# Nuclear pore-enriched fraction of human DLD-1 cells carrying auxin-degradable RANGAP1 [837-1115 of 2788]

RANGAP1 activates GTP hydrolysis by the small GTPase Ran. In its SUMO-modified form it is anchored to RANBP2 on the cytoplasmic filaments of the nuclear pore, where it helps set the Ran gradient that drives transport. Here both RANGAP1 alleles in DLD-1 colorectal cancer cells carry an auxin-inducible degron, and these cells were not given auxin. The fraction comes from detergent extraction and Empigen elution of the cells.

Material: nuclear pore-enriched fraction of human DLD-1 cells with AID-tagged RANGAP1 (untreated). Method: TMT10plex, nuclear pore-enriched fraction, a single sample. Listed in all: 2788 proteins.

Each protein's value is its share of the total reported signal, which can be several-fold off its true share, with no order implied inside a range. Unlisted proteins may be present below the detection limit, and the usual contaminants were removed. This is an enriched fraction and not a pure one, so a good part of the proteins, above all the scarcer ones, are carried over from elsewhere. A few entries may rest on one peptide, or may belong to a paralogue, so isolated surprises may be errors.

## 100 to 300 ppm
ACLY, ATP-citrate synthase [P53396]
ANK3, Ankyrin-3 [Q12955]
ANKRD11, Ankyrin repeat domain-containing protein 11 [Q6UB99]
ARHGEF2, Rho guanine nucleotide exchange factor 2 [Q92974]
ARID1B, AT-rich interactive domain-containing protein 1B [Q8NFD5]
ATXN2, Ataxin-2 [Q99700]
BRD9, Bromodomain-containing protein 9 [Q9H8M2]
CAMSAP2, Calmodulin-regulated spectrin-associated protein 2 [Q08AD1]
CAPRIN1, Caprin-1 [Q14444]
CARMIL1, F-actin-uncapping protein LRRC16A [Q5VZK9]
CAST, Calpastatin [ENSG00000153113]
CCNK, Cyclin-K [O75909]
CDK1, Cyclin-dependent kinase 1 [P06493]
CHD3, Chromodomain-helicase-DNA-binding protein 3 [Q12873]
CMTR1, Cap-specific mRNA (nucleoside-2'-O-)-methyltransferase 1 [Q8N1G2]
CSNK1E, Casein kinase I isoform epsilon [P49674]
CWC15, Spliceosome-associated protein CWC15 homolog [Q9P013]
CXXC1, CXXC-type zinc finger protein 1 [Q9P0U4]
EDC3, Enhancer of mRNA-decapping protein 3 [Q96F86]
EEF1G, Elongation factor 1-gamma [P26641]
EMC1, ER membrane protein complex subunit 1 [Q8N766]
ERLIN2, Erlin-2 [O94905]
FAM83D, Protein FAM83D [Q9H4H8]
HIP1R, Huntingtin-interacting protein 1-related protein [O75146]
HMG20A, High mobility group protein 20A [Q9NP66]
HNRNPUL1, Heterogeneous nuclear ribonucleoprotein U-like protein 1 [Q9BUJ2]
HSPE1, 10 kDa heat shock protein, mitochondrial [P61604]
ITPR3, Inositol 1,4,5-trisphosphate-gated calcium channel ITPR3 [Q14573]
LASP1, LIM and SH3 domain protein 1 [Q14847]
LDHB, L-lactate dehydrogenase B chain [P07195]
LEO1, RNA polymerase-associated protein LEO1 [Q8WVC0]
LRRC47, Leucine-rich repeat-containing protein 47 [Q8N1G4]
MARK3, MAP/microtubule affinity-regulating kinase 3 [P27448]
MATR3, Matrin-3 [P43243]
MEAF6, Chromatin modification-related protein MEAF6 [Q9HAF1]
MED13L, Mediator of RNA polymerase II transcription subunit 13-like [Q71F56]
PINX1, PIN2/TERF1-interacting telomerase inhibitor 1 [Q96BK5]
PPFIA1, Liprin-alpha-1 [Q13136]
PTPN2, Tyrosine-protein phosphatase non-receptor type 2 [P17706]
PYCR2, Pyrroline-5-carboxylate reductase 2 [Q96C36]
RPL28, Large ribosomal subunit protein eL28 [P46779]
RPL8, Large ribosomal subunit protein uL2 [P62917]
RPS11, Small ribosomal subunit protein uS17 [P62280]
RPS6, Small ribosomal subunit protein eS6 [P62753]
RPS7, Small ribosomal subunit protein eS7 [P62081]
SLC12A2, Solute carrier family 12 member 2 [P55011]
SLC25A6, ADP/ATP translocase 3 [P12236]
TAF2, Transcription initiation factor TFIID subunit 2 [Q6P1X5]
TAOK1, Serine/threonine-protein kinase TAO1 [Q7L7X3]
TFCP2, Alpha-globin transcription factor CP2 [Q12800]
TJP3, Tight junction protein ZO-3 [O95049]
TMEM43, Transmembrane protein 43 [Q9BTV4]
TNS3, Tensin-3 [Q68CZ2]
TRIP12, E3 ubiquitin-protein ligase TRIP12 [Q14669]
TRMT1L, tRNA (guanine(27)-N(2))-dimethyltransferase [Q7Z2T5]
TRMT6, tRNA (adenine(58)-N(1))-methyltransferase non-catalytic subunit TRM6 [Q9UJA5]
TUBB2A, Tubulin beta-2A chain [Q13885]
UBN2, Ubinuclein-2 [Q6ZU65]
UHRF2, E3 ubiquitin-protein ligase UHRF2 [Q96PU4]
UTP20, Small subunit processome component 20 homolog [O75691]
UTP3, Something about silencing protein 10 [Q9NQZ2]
WIZ, Protein Wiz [O95785]
ZCCHC9, Zinc finger CCHC domain-containing protein 9 [Q8N567]
ZNF326, DBIRD complex subunit ZNF326 [Q5BKZ1]

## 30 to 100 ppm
ACTG2, Actin, gamma-enteric smooth muscle [P63267]
AGO2, Protein argonaute-2 [Q9UKV8]
AGR2, Anterior gradient protein 2 homolog [O95994]
ALDH16A1, Aldehyde dehydrogenase family 16 member A1 [Q8IZ83]
ALPP, Alkaline phosphatase, placental type [P05187]
APTX, Aprataxin [Q7Z2E3]
ARHGAP5, Rho GTPase-activating protein 5 [Q13017]
ARHGEF7, Rho guanine nucleotide exchange factor 7 [Q14155]
ARL6IP4, ADP-ribosylation factor-like protein 6-interacting protein 4 [Q66PJ3]
ASPH, Aspartyl/asparaginyl beta-hydroxylase [Q12797]
ATP1A1, Sodium/potassium-transporting ATPase subunit alpha-1 [P05023]
ATP2A2, Sarcoplasmic/endoplasmic reticulum calcium ATPase 2 [P16615]
BARD1, BRCA1-associated RING domain protein 1 [Q99728]
BBX, HMG box transcription factor BBX [Q8WY36]
BCCIP, BRCA2 and CDKN1A-interacting protein [Q9P287]
BICRA, BRD4-interacting chromatin-remodeling complex-associated protein [Q9NZM4]
BOP1, Ribosome biogenesis protein BOP1 [Q14137]
BRD1, Bromodomain-containing protein 1 [O95696]
BRD7, Bromodomain-containing protein 7 [Q9NPI1]
C2orf49, Ashwin [Q9BVC5]
CAAP1, Caspase activity and apoptosis inhibitor 1 [Q9H8G2]
CANX, Calnexin [P27824]
CCN2, CCN family member 2 [P29279]
CCT2, T-complex protein 1 subunit beta [P78371]
CD55, Complement decay-accelerating factor [P08174]
CD59, CD59 glycoprotein [P13987]
CDCP1, CUB domain-containing protein 1 [Q9H5V8]
CDK8, Cyclin-dependent kinase 8 [P49336]
CENPB, Major centromere autoantigen B [P07199]
CEP128, Centrosomal protein of 128 kDa [Q6ZU80]
CEP131, Centrosomal protein of 131 kDa [Q9UPN4]
CEP192, Centrosomal protein of 192 kDa [Q8TEP8]
CEP250, Centrosome-associated protein CEP250 [Q9BV73]
CHAF1A, Chromatin assembly factor 1 subunit A [Q13111]
CKAP2, Cytoskeleton-associated protein 2 [Q8WWK9]
CLP1, Polyribonucleotide 5'-hydroxyl-kinase Clp1 [Q92989]
CLTA, Clathrin light chain A [P09496]
COPA, Coatomer subunit alpha [P53621]
CRNKL1, Crooked neck-like protein 1 [Q9BZJ0]
CSNK1A1, Casein kinase I isoform alpha [P48729]
CSNK1G3, Casein kinase I isoform gamma-3 [Q9Y6M4]
CUSTOS, Protein CUSTOS [Q96C57]
CYFIP1, Cytoplasmic FMR1-interacting protein 1 [Q7L576]
DARS2, Aspartate--tRNA ligase, mitochondrial [Q6PI48]
DCAF13, DDB1- and CUL4-associated factor 13 [Q9NV06]
DCTN1, Dynactin subunit 1 [Q14203]
DDB2, DNA damage-binding protein 2 [Q92466]
DDOST, Dolichyl-diphosphooligosaccharide--protein glycosyltransferase 48 kDa subunit [P39656]
DDX10, Probable ATP-dependent RNA helicase DDX10 [Q13206]
DDX3Y, ATP-dependent RNA helicase DDX3Y [O15523]
DDX42, ATP-dependent RNA helicase DDX42 [Q86XP3]
DDX50, ATP-dependent RNA helicase DDX50 [Q9BQ39]
DDX52, Probable ATP-dependent RNA helicase DDX52 [Q9Y2R4]
DDX54, ATP-dependent RNA helicase DDX54 [Q8TDD1]
DHX38, Pre-mRNA-splicing factor ATP-dependent RNA helicase PRP16 [Q92620]
DHX8, ATP-dependent RNA helicase DHX8 [Q14562]
DNM1L, Dynamin-1-like protein [O00429]
DPYSL3, Dihydropyrimidinase-related protein 3 [Q14195]
DTX3L, E3 ubiquitin-protein ligase DTX3L [Q8TDB6]
EEFSEC, Selenocysteine-specific elongation factor [P57772]
EIF2AK2, Interferon-induced, double-stranded RNA-activated protein kinase [P19525]
EIF3B, Eukaryotic translation initiation factor 3 subunit B [P55884]
EIF3C, Eukaryotic translation initiation factor 3 subunit C [Q99613]
ELAVL1, ELAV-like protein 1 [Q15717]
EMSY, BRCA2-interacting transcriptional repressor EMSY [Q7Z589]
ENAH, Protein enabled homolog [Q8N8S7]
ENO1, Alpha-enolase [P06733]
ESF1, ESF1 homolog [Q9H501]
EXOSC1, Exosome complex component CSL4 [Q9Y3B2]
EXOSC2, Exosome complex component RRP4 [Q13868]
FAM83H, Protein FAM83H [Q6ZRV2]
FAM98A, Protein FAM98A [Q8NCA5]
FASN, Fatty acid synthase [P49327]
FMNL2, Formin-like protein 2 [Q96PY5]
FNBP4, Formin-binding protein 4 [Q8N3X1]
FNDC3B, Fibronectin type III domain-containing protein 3B [Q53EP0]
FSAF1, 40S small subunit processome assembly factor 1 [Q8NDD1]
FTSJ3, pre-rRNA 2'-O-ribose RNA methyltransferase FTSJ3 [Q8IY81]
G3BP1, Ras GTPase-activating protein-binding protein 1 [Q13283]
G3BP2, Ras GTPase-activating protein-binding protein 2 [Q9UN86]
GNB2, Guanine nucleotide-binding protein G(I)/G(S)/G(T) subunit beta-2 [P62879]
GOLGA3, Golgin subfamily A member 3 [Q08378]
GPRC5A, Retinoic acid-induced protein 3 [Q8NFJ5]
GRWD1, Glutamate-rich WD repeat-containing protein 1 [Q9BQ67]
GSK3B, Glycogen synthase kinase-3 beta [P49841]
HMGN3, High mobility group nucleosome-binding domain-containing protein 3 [Q15651]
HMGXB4, HMG domain-containing protein 4 [Q9UGU5]
HSPD1, 60 kDa heat shock protein, mitochondrial [P10809]
ITPR2, Inositol 1,4,5-trisphosphate-gated calcium channel ITPR2 [Q14571]
KANSL1, KAT8 regulatory NSL complex subunit 1 [Q7Z3B3]
KLC1, Kinesin light chain 1 [Q07866]
KLHDC4, Kelch domain-containing protein 4 [Q8TBB5]
KMT2A, Histone-lysine N-methyltransferase 2A [Q03164]
KMT2D, Histone-lysine N-methyltransferase 2D [O14686]
LAMB3, Laminin subunit beta-3 [Q13751]
LAMC2, Laminin subunit gamma-2 [Q13753]
LARP1, La-related protein 1 [Q6PKG0]
LBR, Delta(14)-sterol reductase LBR [Q14739]
LENG8, Leukocyte receptor cluster member 8 [Q96PV6]
LGALS3, Galectin-3 [P17931]
LIN54, Protein lin-54 homolog [Q6MZP7]
LZTS2, Leucine zipper putative tumor suppressor 2 [Q9BRK4]
MAK16, Protein MAK16 homolog [Q9BXY0]
MBD2, Methyl-CpG-binding domain protein 2 [Q9UBB5]
MBD3, Methyl-CpG-binding domain protein 3 [O95983]
MDN1, Midasin [Q9NU22]
MED23, Mediator of RNA polymerase II transcription subunit 23 [Q9ULK4]
METAP2, Methionine aminopeptidase 2 [P50579]
MGA, MAX gene-associated protein [Q8IWI9]
MICALL2, MICAL-like protein 2 [Q8IY33]
MORF4L1, Mortality factor 4-like protein 1 [Q9UBU8]
MOV10, Helicase MOV-10 [Q9HCE1]
MPP7, MAGUK p55 subfamily member 7 [Q5T2T1]
MRM3, rRNA methyltransferase 3, mitochondrial [Q9HC36]
MTA3, Metastasis-associated protein MTA3 [Q9BTC8]
MTHFD2, Bifunctional methylenetetrahydrofolate dehydrogenase/cyclohydrolase, mitochondrial [P13995]
MVP, Major vault protein [Q14764]
MYH14, Myosin-14 [Q7Z406]
MYO5C, Unconventional myosin-Vc [Q9NQX4]
MYOF, Myoferlin [Q9NZM1]
NCAPD2, Condensin complex subunit 1 [Q15021]
NCBP3, Nuclear cap-binding protein subunit 3 [Q53F19]
NCKAP1, Nck-associated protein 1 [Q9Y2A7]
NFIA, Nuclear factor 1 A-type [Q12857]
NFIB, Nuclear factor 1 B-type [O00712]
NFIX, Nuclear factor 1 X-type [Q14938]
NFXL1, NF-X1-type zinc finger protein NFXL1 [Q6ZNB6]
NHSL1, NHS-like protein 1 [Q5SYE7]
NSMCE3, Non-structural maintenance of chromosomes element 3 homolog [Q96MG7]
NSRP1, Nuclear speckle splicing regulatory protein 1 [Q9H0G5]
ORC3, Origin recognition complex subunit 3 [Q9UBD5]
PAFAH1B1, Platelet-activating factor acetylhydrolase IB subunit beta [P43034]
PDAP1, 28 kDa heat- and acid-stable phosphoprotein [Q13442]
PDE4DIP, Myomegalin [Q5VU43]
PDLIM2, PDZ and LIM domain protein 2 [Q96JY6]
PDS5A, Sister chromatid cohesion protein PDS5 homolog A [Q29RF7]
PHC3, Polyhomeotic-like protein 3 [Q8NDX5]
PHF14, PHD finger protein 14 [O94880]
PHF2, Lysine-specific demethylase PHF2 [O75151]
PIK3C2A, Phosphatidylinositol 4-phosphate 3-kinase C2 domain-containing subunit alpha [O00443]
PKP4, Plakophilin-4 [Q99569]
PLS1, Plastin-1 [Q14651]
PNISR, Arginine/serine-rich protein PNISR [Q8TF01]
POLR1C, DNA-directed RNA polymerases I and III subunit RPAC1 [O15160]
POLR2B, DNA-directed RNA polymerase II subunit RPB2 [P30876]
PPIF, Peptidyl-prolyl cis-trans isomerase F, mitochondrial [P30405]
PPIL2, RING-type E3 ubiquitin-protein ligase PPIL2 [Q13356]
PPIL4, Peptidyl-prolyl cis-trans isomerase-like 4 [Q8WUA2]
PPP1R12C, Protein phosphatase 1 regulatory subunit 12C [Q9BZL4]
PPWD1, Peptidylprolyl isomerase domain and WD repeat-containing protein 1 [Q96BP3]
PRPF38B, Pre-mRNA-splicing factor 38B [Q5VTL8]
PTPRK, Receptor-type tyrosine-protein phosphatase kappa [Q15262]
RBM12B, RNA-binding protein 12B [Q8IXT5]
RBM19, Probable RNA-binding protein 19 [Q9Y4C8]
RBM22, Pre-mRNA-splicing factor RBM22 [Q9NW64]
RBM6, RNA-binding protein 6 [P78332]
RBM8A, RNA-binding protein 8A [Q9Y5S9]
RIOX2, Ribosomal oxygenase 2 [Q8IUF8]
RNF2, E3 ubiquitin-protein ligase RING2 [Q99496]
RNGTT, mRNA-capping enzyme [O60942]
ROCK2, Rho-associated protein kinase 2 [O75116]
RPA2, Replication protein A 32 kDa subunit [P15927]
RPL11, Large ribosomal subunit protein uL5 [P62913]
RPS14, Small ribosomal subunit protein uS11 [P62263]
RPS20, Small ribosomal subunit protein uS10 [P60866]
RPS23, Small ribosomal subunit protein uS12 [P62266]
RPS8, Small ribosomal subunit protein eS8 [P62241]
RREB1, Ras-responsive element-binding protein 1 [Q92766]
RRP12, RRP12-like protein [Q5JTH9]
RRP8, Ribosomal RNA-processing protein 8 [O43159]
RSRC2, Arginine/serine-rich coiled-coil protein 2 [Q7L4I2]
RYBP, RING1 and YY1-binding protein [Q8N488]
SCAF11, Protein SCAF11 [Q99590]
SCRIB, Protein scribble homolog [Q14160]
SENP1, Sentrin-specific protease 1 [Q9P0U3]
SETX, Probable helicase senataxin [Q7Z333]
SH3BGRL2, SH3 domain-binding glutamic acid-rich-like protein 2 [Q9UJC5]
SH3PXD2B, SH3 and PX domain-containing protein 2B [A1X283]
SHCBP1, SHC SH2 domain-binding protein 1 [Q8NEM2]
SHOC2, Leucine-rich repeat protein SHOC-2 [Q9UQ13]
SIPA1L3, Signal-induced proliferation-associated 1-like protein 3 [O60292]
SMARCD2, SWI/SNF-related matrix-associated actin-dependent regulator of chromatin subfamily D member 2 [Q92925]
SMNDC1, Survival of motor neuron-related-splicing factor 30 [O75940]
SNRNP27, U4/U6.U5 small nuclear ribonucleoprotein 27 kDa protein [Q8WVK2]
SNRPB2, U2 small nuclear ribonucleoprotein B'' [P08579]
SNU13, NHP2-like protein 1 [P55769]
SPAG5, Sperm-associated antigen 5 [Q96R06]
SRPRA, Signal recognition particle receptor subunit alpha [P08240]
SRRT, Serrate RNA effector molecule homolog [Q9BXP5]
SRSF9, Serine/arginine-rich splicing factor 9 [Q13242]
STAU1, Double-stranded RNA-binding protein Staufen homolog 1 [O95793]
SUMO2, Small ubiquitin-related modifier 2 [P61956]
SYTL2, Synaptotagmin-like protein 2 [Q9HCH5]
TAF3, Transcription initiation factor TFIID subunit 3 [Q5VWG9]
TBL1XR1, F-box-like/WD repeat-containing protein TBL1XR1 [Q9BZK7]
TBL2, Transducin beta-like protein 2 [Q9Y4P3]
TDRD3, Tudor domain-containing protein 3 [Q9H7E2]
TLK1, Serine/threonine-protein kinase tousled-like 1 [Q9UKI8]
TNKS1BP1, 182 kDa tankyrase-1-binding protein [Q9C0C2]
TRA2A, Transformer-2 protein homolog alpha [Q13595]
TSR1, Pre-rRNA-processing protein TSR1 homolog [Q2NL82]
UBN1, Ubinuclein-1 [Q9NPG3]
USP6NL, USP6 N-terminal-like protein [Q92738]
VASP, Vasodilator-stimulated phosphoprotein [P50552]
WAPL, Wings apart-like protein homolog [Q7Z5K2]
WDR46, WD repeat-containing protein 46 [O15213]
WDR48, WD repeat-containing protein 48 [Q8TAF3]
YBX1, Y-box-binding protein 1 [P67809]
YEATS2, YEATS domain-containing protein 2 [Q9ULM3]
YTHDF2, YTH domain-containing family protein 2 [Q9Y5A9]
YWHAQ, 14-3-3 protein theta [P27348]
ZC3H14, Zinc finger CCCH domain-containing protein 14 [Q6PJT7]
ZC3H18, Zinc finger CCCH domain-containing protein 18 [Q86VM9]
ZMYND11, Zinc finger MYND domain-containing protein 11 [Q15326]
ZNF609, Zinc finger protein 609 [O15014]